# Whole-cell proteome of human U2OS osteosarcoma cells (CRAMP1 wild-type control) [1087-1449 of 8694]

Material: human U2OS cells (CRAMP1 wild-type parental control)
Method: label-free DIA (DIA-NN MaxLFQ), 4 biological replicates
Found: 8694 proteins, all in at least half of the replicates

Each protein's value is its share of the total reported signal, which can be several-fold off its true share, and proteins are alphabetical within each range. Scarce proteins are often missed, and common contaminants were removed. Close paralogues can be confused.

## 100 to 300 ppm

| gene name | protein name |
| --- | --- |
| AARSD1 | Alanyl-tRNA editing protein Aarsd1 |
| AASDHPPT | L-aminoadipate-semialdehyde dehydrogenase-phosphopantetheinyl transferase |
| ABCF2 | ATP-binding cassette sub-family F member 2 |
| ABHD10 | Palmitoyl-protein thioesterase ABHD10, mitochondrial |
| ABI1 | Abl interactor 1 |
| ACACA | Acetyl-CoA carboxylase 1 |
| ACTL6A | Actin-like protein 6A |
| ACY1 | Aminoacylase-1 |
| ADH5 | Alcohol dehydrogenase class-3 |
| ADISSP | Adipose-secreted signaling protein |
| AFG3L2 | Mitochondrial inner membrane m-AAA protease component AFG3L2 |
| AGPS | Alkyldihydroxyacetonephosphate synthase, peroxisomal |
| AHCYL1 | S-adenosylhomocysteine hydrolase-like protein 1 |
| AIFM1 | Apoptosis-inducing factor 1, mitochondrial |
| AK4 | Adenylate kinase 4, mitochondrial |
| ANXA4 | Annexin A4 |
| AP1B1 | AP-1 complex subunit beta-1 |
| AP2S1 | AP-2 complex subunit sigma |
| AP3S1 | AP-3 complex subunit sigma-1 |
| ARHGAP1 | Rho GTPase-activating protein 1 |
| ARL1 | ADP-ribosylation factor-like protein 1 |
| ARL2 | ADP-ribosylation factor-like protein 2 |
| ARL8B | ADP-ribosylation factor-like protein 8B |
| ARMCX3 | Armadillo repeat-containing X-linked protein 3 |
| ARPC2 | Actin-related protein 2/3 complex subunit 2 |
| ARPC5L | Actin-related protein 2/3 complex subunit 5-like protein |
| ATAD3A | ATPase family AAA domain-containing protein 3A |
| ATOX1 | Copper transport protein ATOX1 |
| ATP5F1EP2 | ATP synthase subunit epsilon-like protein, mitochondrial |
| ATP6V0D1 | V-type proton ATPase subunit d 1 |
| ATXN10 | Ataxin-10 |
| BAG6 | Large proline-rich protein BAG6 |
| BAIAP2 | BAR/IMD domain-containing adapter protein 2 |
| BCAP31 | B-cell receptor-associated protein 31 |
| BCLAF1 | Bcl-2-associated transcription factor 1 |
| BID | BH3-interacting domain death agonist |
| BOLA2 | BolA-like protein 2 |
| BORCS5 | BLOC-1-related complex subunit 5 |
| BSG | Basigin |
| CAMK2D | Calcium/calmodulin-dependent protein kinase type II subunit delta |
| CARS1 | Cysteine--tRNA ligase, cytoplasmic |
| CAVIN1 | Caveolae-associated protein 1 |
| CBX1 | Chromobox protein homolog 1 |
| CCAR1 | Cell division cycle and apoptosis regulator protein 1 |
| CCDC47 | PAT complex subunit CCDC47 |
| CCDC6 | Coiled-coil domain-containing protein 6 |
| CD9 | CD9 antigen |
| CDH2 | Cadherin-2 |
| CEPT1 | Choline/ethanolaminephosphotransferase 1 |
| CIRBP | Cold-inducible RNA-binding protein |
| CISD1 | CDGSH iron-sulfur domain-containing protein 1 |
| CLPTM1 | Putative lipid scramblase CLPTM1 |
| CLTB | Clathrin light chain B |
| COLGALT1 | Procollagen galactosyltransferase 1 |
| COPS2 | COP9 signalosome complex subunit 2 |
| COPS3 | COP9 signalosome complex subunit 3 |
| COPS4 | COP9 signalosome complex subunit 4 |
| COPS5 | COP9 signalosome complex subunit 5 |
| COPS6 | COP9 signalosome complex subunit 6 |
| COPS8 | COP9 signalosome complex subunit 8 |
| COPZ1 | Coatomer subunit zeta-1 |
| CORO1B | Coronin-1B |
| CORO1C | Coronin-1C |
| COX7A2 | Cytochrome c oxidase subunit 7A2, mitochondrial |
| CPNE1 | Copine-1 |
| CPSF3 | Cleavage and polyadenylation specificity factor subunit 3 |
| CPSF6 | Cleavage and polyadenylation specificity factor subunit 6 |
| CRTAP | Cartilage-associated protein |
| CRYAB | Alpha-crystallin B chain |
| CRYZ | Quinone oxidoreductase |
| CSPG4 | Chondroitin sulfate proteoglycan 4 |
| CSTF3 | Cleavage stimulation factor subunit 3 |
| CTNNB1 | Catenin beta-1 |
| CTNNBL1 | Beta-catenin-like protein 1 |
| CTSA | Lysosomal protective protein |
| CTSC | Dipeptidyl peptidase 1 |
| CUL2 | Cullin-2 |
| DCTD | Deoxycytidylate deaminase |
| DCTN4 | Dynactin subunit 4 |
| DDX42 | ATP-dependent RNA helicase DDX42 |
| DDX47 | Probable ATP-dependent RNA helicase DDX47 |
| DHX15 | ATP-dependent RNA helicase DHX15 |
| DIAPH1 | Protein diaphanous homolog 1 |
| DIDO1 | Death-inducer obliterator 1 |
| DNAJB4 | DnaJ homolog subfamily B member 4 |
| DNAJC10 | DnaJ homolog subfamily C member 10 |
| DNAJC9 | DnaJ homolog subfamily C member 9 |
| DNM1 | Dynamin-1 |
| DNPEP | Aspartyl aminopeptidase |
| DOCK1 | Dedicator of cytokinesis protein 1 |
| DRG2 | Developmentally-regulated GTP-binding protein 2 |
| DTYMK | Thymidylate kinase |
| DUSP12 | Dual specificity protein phosphatase 12 |
| DYNLRB1 | Dynein light chain roadblock-type 1 |
| EBP | 3-beta-hydroxysteroid-Delta(8),Delta(7)-isomerase |
| EEF1E1 | Eukaryotic translation elongation factor 1 epsilon-1 |
| EFTUD2 | 116 kDa U5 small nuclear ribonucleoprotein component |
| EHD4 | EH domain-containing protein 4 |
| EIF2B1 | Translation initiation factor eIF2B subunit alpha |
| EIF3K | Eukaryotic translation initiation factor 3 subunit K |
| EIF3M | Eukaryotic translation initiation factor 3 subunit M |
| ELAVL1 | ELAV-like protein 1 |
| EMC7 | Endoplasmic reticulum membrane protein complex subunit 7 |
| EMG1 | Ribosomal RNA small subunit methyltransferase NEP1 |
| ENSA | Alpha-endosulfine |
| ENY2 | Transcription and mRNA export factor ENY2 |
| EPB41L3 | Band 4.1-like protein 3 |
| ERAP1 | Endoplasmic reticulum aminopeptidase 1 |
| ERO1A | ERO1-like protein alpha |
| EWSR1 | RNA-binding protein EWS |
| EXOSC6 | Exosome complex component MTR3 |
| FADS2 | Acyl-CoA 6-desaturase |
| FAF2 | FAS-associated factor 2 |
| FAM98A | Protein FAM98A |
| FBL | rRNA 2'-O-methyltransferase fibrillarin |
| FKBP1A | Peptidyl-prolyl cis-trans isomerase FKBP1A |
| FMC1 | Protein FMC1 homolog |
| FTL | Ferritin light chain |
| GALE | UDP-glucose 4-epimerase |
| GCDH | Glutaryl-CoA dehydrogenase, mitochondrial |
| GFM1 | Elongation factor G, mitochondrial |
| GGH | Gamma-glutamyl hydrolase |
| GHITM | Growth hormone-inducible transmembrane protein |
| GINS2 | DNA replication complex GINS protein PSF2 |
| GMPPA | Mannose-1-phosphate guanylyltransferase regulatory subunit alpha |
| GMPPB | Mannose-1-phosphate guanylyltransferase catalytic subunit beta |
| GNA13 | Guanine nucleotide-binding protein subunit alpha-13 |
| GNAI2 | Guanine nucleotide-binding protein G(i) subunit alpha-2 |
| GNE | Bifunctional UDP-N-acetylglucosamine 2-epimerase/N-acetylmannosamine kinase |
| GNG12 | Guanine nucleotide-binding protein G(I)/G(S)/G(O) subunit gamma-12 |
| GNPDA2 | Glucosamine-6-phosphate deaminase 2 |
| GORASP2 | Golgi reassembly-stacking protein 2 |
| GPS1 | COP9 signalosome complex subunit 1 |
| GRB2 | Growth factor receptor-bound protein 2 |
| GRSF1 | G-rich sequence factor 1 |
| H2AZ2 | Histone H2A.V |
| HDLBP | Vigilin |
| HEBP2 | Heme-binding protein 2 |
| HEXA | Beta-hexosaminidase subunit alpha |
| HGS | Hepatocyte growth factor-regulated tyrosine kinase substrate |
| HLA-B | HLA class I histocompatibility antigen, B alpha chain |
| HNRNPA0 | Heterogeneous nuclear ribonucleoprotein A0 |
| HNRNPA2B1 | Heterogeneous nuclear ribonucleoproteins A2/B1 |
| HNRNPF | Heterogeneous nuclear ribonucleoprotein F |
| HSD17B12 | Very-long-chain 3-oxoacyl-CoA reductase |
| HTRA2 | Serine protease HTRA2, mitochondrial |
| IFI35 | Interferon-induced 35 kDa protein |
| IFT27 | Intraflagellar transport protein 27 homolog |
| ILKAP | Integrin-linked kinase-associated serine/threonine phosphatase 2C |
| INF2 | Inverted formin-2 |
| IPO9 | Importin-9 |
| IST1 | IST1 homolog |
| KIF11 | Kinesin-like protein KIF11 |
| KIF2C | Kinesin-like protein KIF2C |
| KIF4A | Chromosome-associated kinesin KIF4A |
| KIF5B | Kinesin-1 heavy chain |
| KTN1 | Kinectin |
| L2HGDH | L-2-hydroxyglutarate dehydrogenase, mitochondrial |
| LGALS3BP | Galectin-3-binding protein |
| LLGL1 | Lethal(2) giant larvae protein homolog 1 |
| LMAN1 | Protein ERGIC-53 |
| LMNB1 | Lamin-B1 |
| LRRC40 | Leucine-rich repeat-containing protein 40 |
| LSM1 | U6 snRNA-associated Sm-like protein LSm1 |
| LSM6 | U6 snRNA-associated Sm-like protein LSm6 |
| LUC7L | Putative RNA-binding protein Luc7-like 1 |
| LUC7L2 | Putative RNA-binding protein Luc7-like 2 |
| MAGEA1 | Melanoma-associated antigen 1 |
| MAP1LC3B2/MAP1LC3B | Microtubule-associated protein 1 light chain 3 beta 2 |
| MAP2K2 | Dual specificity mitogen-activated protein kinase kinase 2 |
| MAT2B | Methionine adenosyltransferase 2 subunit beta |
| MATR3 | Matrin-3 |
| MBNL1 | Muscleblind-like protein 1 |
| MCCC2 | Methylcrotonoyl-CoA carboxylase beta chain, mitochondrial |
| MEMO1 | Protein MEMO1 |
| MESD | LRP chaperone MESD |
| MLH1 | DNA mismatch repair protein Mlh1 |
| MOCS2 | Molybdopterin synthase catalytic subunit |
| MOV10 | Helicase MOV-10 |
| MPST | 3-mercaptopyruvate sulfurtransferase |
| MRC2 | C-type mannose receptor 2 |
| MRPL19 | Large ribosomal subunit protein bL19m |
| MRPL21 | Large ribosomal subunit protein bL21m |
| MRPL24 | Large ribosomal subunit protein uL24m |
| MRPL3 | Large ribosomal subunit protein uL3m |
| MRPL38 | Large ribosomal subunit protein mL38 |
| MRPS23 | Small ribosomal subunit protein mS23 |
| MRPS28 | Small ribosomal subunit protein bS1m |
| MTA2 | Metastasis-associated protein MTA2 |
| MTG2 | Mitochondrial ribosome-associated GTPase 2 |
| MTHFD1L | Monofunctional C1-tetrahydrofolate synthase, mitochondrial |
| MYDGF | Myeloid-derived growth factor |
| MYO1C | Unconventional myosin-Ic |
| MYO6 | Unconventional myosin-VI |
| NAA10 | N-alpha-acetyltransferase 10 |
| NAE1 | NEDD8-activating enzyme E1 regulatory subunit |
| NAGK | N-acetyl-D-glucosamine kinase |
| NANS | N-acetylneuraminate-9-phosphate synthase |
| NDRG1 | Protein NDRG1 |
| NDUFA12 | NADH dehydrogenase [ubiquinone] 1 alpha subcomplex subunit 12 |
| NDUFS3 | NADH dehydrogenase [ubiquinone] iron-sulfur protein 3, mitochondrial |
| NDUFV1 | NADH dehydrogenase [ubiquinone] flavoprotein 1, mitochondrial |
| NELFB | Negative elongation factor B |
| NELFE | Negative elongation factor E |
| NES | Nestin |
| NFU1 | NFU1 iron-sulfur cluster scaffold homolog, mitochondrial |
| NIF3L1 | NIF3-like protein 1 |
| NME3 | Nucleoside diphosphate kinase 3 |
| NME7 | Nucleoside diphosphate kinase homolog 7 |
| NOB1 | RNA-binding protein NOB1 |
| NOP2 | 28S rRNA (cytosine(4447)-C(5))-methyltransferase |
| NRDC | Nardilysin |
| NT5C | 5'(3')-deoxyribonucleotidase, cytosolic type |
| NUBP1 | Cytosolic Fe-S cluster assembly factor NUBP1 |
| NUP107 | Nuclear pore complex protein Nup107 |
| NUP160 | Nuclear pore complex protein Nup160 |
| OCIAD1 | OCIA domain-containing protein 1 |
| OGDH | 2-oxoglutarate dehydrogenase complex component E1 |
| P3H3 | Prolyl 3-hydroxylase 3 |
| P4HA2 | Prolyl 4-hydroxylase subunit alpha-2 |
| PAK4 | Serine/threonine-protein kinase PAK 4 |
| PAPSS1 | Bifunctional 3'-phosphoadenosine 5'-phosphosulfate synthase 1 |
| PARP2 | Poly [ADP-ribose] polymerase 2 |
| PARVA | Alpha-parvin |
| PDAP1 | 28 kDa heat- and acid-stable phosphoprotein |
| PDLIM1 | PDZ and LIM domain protein 1 |
| PDLIM4 | PDZ and LIM domain protein 4 |
| PDPR | Pyruvate dehydrogenase phosphatase regulatory subunit, mitochondrial |
| PEA15 | Astrocytic phosphoprotein PEA-15 |
| PFKL | ATP-dependent 6-phosphofructokinase, liver type |
| PFKM | ATP-dependent 6-phosphofructokinase, muscle type |
| PGAM5 | Serine/threonine-protein phosphatase PGAM5, mitochondrial |
| PGM1 | Phosphoglucomutase-1 |
| PGM3 | Phosphoacetylglucosamine mutase |
| PGP | Glycerol-3-phosphate phosphatase |
| PLOD1 | Procollagen-lysine,2-oxoglutarate 5-dioxygenase 1 |
| PLOD3 | Multifunctional procollagen lysine hydroxylase and glycosyltransferase LH3 |
| PLPBP | Pyridoxal phosphate homeostasis protein |
| PLRG1 | Pleiotropic regulator 1 |
| PNPT1 | Polyribonucleotide nucleotidyltransferase 1, mitochondrial |
| PNRC1 | Proline-rich nuclear receptor coactivator 1 |
| PODXL | Podocalyxin |
| POLD2 | DNA polymerase delta subunit 2 |
| POLDIP2 | Polymerase delta-interacting protein 2 |
| PPID | Peptidyl-prolyl cis-trans isomerase D |
| PPM1D | Protein phosphatase 1D |
| PPP1R7 | Protein phosphatase 1 regulatory subunit 7 |
| PPP2R1B | Serine/threonine-protein phosphatase 2A 65 kDa regulatory subunit A beta isoform |
| PPP4R1 | Serine/threonine-protein phosphatase 4 regulatory subunit 1 |
| PPP5C | Serine/threonine-protein phosphatase 5 |
| PRDM10 | PR domain zinc finger protein 10 |
| PRKAR2A | cAMP-dependent protein kinase type II-alpha regulatory subunit |
| PRPF8 | Pre-mRNA-processing-splicing factor 8 |
| PRPS2 | Ribose-phosphate pyrophosphokinase 2 |
| PRRC1 | Protein PRRC1 |
| PRRC2C | Protein PRRC2C |
| PSMD10 | 26S proteasome non-ATPase regulatory subunit 10 |
| PTPN1 | Tyrosine-protein phosphatase non-receptor type 1 |
| PURB | Transcriptional regulator protein Pur-beta |
| PXN | Paxillin |
| QDPR | Dihydropteridine reductase |
| QKI | KH domain-containing RNA-binding protein QKI |
| QPRT | Nicotinate-nucleotide pyrophosphorylase [carboxylating] |
| QTRT1 | Queuine tRNA-ribosyltransferase catalytic subunit 1 |
| RAB1B | Ras-related protein Rab-1B |
| RAB2A | Ras-related protein Rab-2A |
| RAB3B | Ras-related protein Rab-3B |
| RAB5B | Ras-related protein Rab-5B |
| RAB8A | Ras-related protein Rab-8A |
| RAE1 | mRNA export factor RAE1 |
| RALA | Ras-related protein Ral-A |
| RANBP3 | Ran-binding protein 3 |
| RAVER1 | Ribonucleoprotein PTB-binding 1 |
| RBM14 | RNA-binding protein 14 |
| RBMX | RNA-binding motif protein, X chromosome |
| REXO2 | Oligoribonuclease, mitochondrial |
| RHBDD2 | Rhomboid domain-containing protein 2 |
| RHOA | Transforming protein RhoA |
| RNPS1 | RNA-binding protein with serine-rich domain 1 |
| RPL29 | Large ribosomal subunit protein eL29 |
| RPL36AL | Ribosomal protein eL42-like |
| RPP30 | Ribonuclease P protein subunit p30 |
| RRP1B | Ribosomal RNA processing protein 1 homolog B |
| S100A11 | Protein S100-A11 |
| SACM1L | Phosphatidylinositol-3-phosphatase SAC1 |
| SBDS | Ribosome maturation protein SBDS |
| SCCPDH | Saccharopine dehydrogenase-like oxidoreductase |
| SCFD1 | Sec1 family domain-containing protein 1 |
| SCRN1 | Secernin-1 |
| SDHB | Succinate dehydrogenase [ubiquinone] iron-sulfur subunit, mitochondrial |
| SEC63 | Translocation protein SEC63 homolog |
| SEH1L | Nucleoporin SEH1 |
| SEPTIN10 | Septin-10 |
| SF3A2 | Splicing factor 3A subunit 2 |
| SFXN1 | Sideroflexin-1 |
| SFXN3 | Sideroflexin-3 |
| SGTA | Small glutamine-rich tetratricopeptide repeat-containing protein alpha |
| SIK2 | Serine/threonine-protein kinase SIK2 |
| SLC12A2 | Solute carrier family 12 member 2 |
| SLC25A11 | Mitochondrial 2-oxoglutarate/malate carrier protein |
| SLC2A1 | Solute carrier family 2, facilitated glucose transporter member 1 |
| SLC7A5 | Large neutral amino acids transporter small subunit 1 |
| SMARCC1 | SWI/SNF complex subunit SMARCC1 |
| SMC3 | Structural maintenance of chromosomes protein 3 |
| SMCHD1 | Structural maintenance of chromosomes flexible hinge domain-containing protein 1 |
| SNAP23 | Synaptosomal-associated protein 23 |
| SNRPA1 | U2 small nuclear ribonucleoprotein A' |
| SNX12 | Sorting nexin-12 |
| SNX2 | Sorting nexin-2 |
| SORD | Sorbitol dehydrogenase |
| SPCS3 | Signal peptidase complex subunit 3 |
| SPTAN1 | Spectrin alpha chain, non-erythrocytic 1 |
| SPTBN1 | Spectrin beta chain, non-erythrocytic 1 |
| SRPRA | Signal recognition particle receptor subunit alpha |
| SRRM1 | Serine/arginine repetitive matrix protein 1 |
| STAMBP | STAM-binding protein |
| STAT3 | Signal transducer and activator of transcription 3 |
| STK3 | Serine/threonine-protein kinase 3 |
| STXBP3 | Syntaxin-binding protein 3 |
| SUCLG2 | Succinate--CoA ligase [GDP-forming] subunit beta, mitochondrial |
| SYMPK | Symplekin |
| TBCD | Tubulin-specific chaperone D |
| TBCE | Tubulin-specific chaperone E |
| TCERG1 | Transcription elongation regulator 1 |
| TECR | Very-long-chain enoyl-CoA reductase |
| TFG | Protein TFG |
| THYN1 | Thymocyte nuclear protein 1 |
| TJP2 | Tight junction protein 2 |
| TKFC | Triokinase/FMN cyclase |
| TLN2 | Talin-2 |
| TMED1 | Transmembrane emp24 domain-containing protein 1 |
| TMEM43 | Transmembrane protein 43 |
| TMEM65 | Transmembrane protein 65 |
| TMSB10 | Thymosin beta-10 |
| TNFAIP2 | Tumor necrosis factor alpha-induced protein 2 |
| TNKS1BP1 | 182 kDa tankyrase-1-binding protein |
| TOMM40 | Mitochondrial import receptor subunit TOM40 homolog |
| TOMM5 | Mitochondrial import receptor subunit TOM5 homolog |
| TPRKB | EKC/KEOPS complex subunit TPRKB |
| TRAPPC3 | Trafficking protein particle complex subunit 3 |
| TRIM25 | E3 ubiquitin/ISG15 ligase TRIM25 |
| U2AF2 | Splicing factor U2AF 65 kDa subunit |
| UBA5 | Ubiquitin-like modifier-activating enzyme 5 |
| UBA6 | Ubiquitin-like modifier-activating enzyme 6 |
| UBAP2L | Ubiquitin-associated protein 2-like |
| UBE2Z | Ubiquitin-conjugating enzyme E2 Z |
| UBE4B | Ubiquitin conjugation factor E4 B |
| UBFD1 | Ubiquitin domain-containing protein UBFD1 |
| UBLCP1 | Ubiquitin-like domain-containing CTD phosphatase 1 |
| UBR4 | E3 ubiquitin-protein ligase UBR4 |
| UFC1 | Ubiquitin-fold modifier-conjugating enzyme 1 |
| UGGT1 | UDP-glucose:glycoprotein glucosyltransferase 1 |
| UNC45A | Protein unc-45 homolog A |
| USO1 | General vesicular transport factor p115 |
| USP10 | Ubiquitin carboxyl-terminal hydrolase 10 |
| USP11 | Ubiquitin carboxyl-terminal hydrolase 11 |
| USP15 | Ubiquitin carboxyl-terminal hydrolase 15 |
| USP47 | Ubiquitin carboxyl-terminal hydrolase 47 |
| VMA21 | Vacuolar ATPase assembly integral membrane protein VMA21 |
| VMP1 | Vacuole membrane protein 1 |
| VPS25 | Vacuolar protein-sorting-associated protein 25 |
| WASF2 | Actin-binding protein WASF2 |
| XPO5 | Exportin-5 |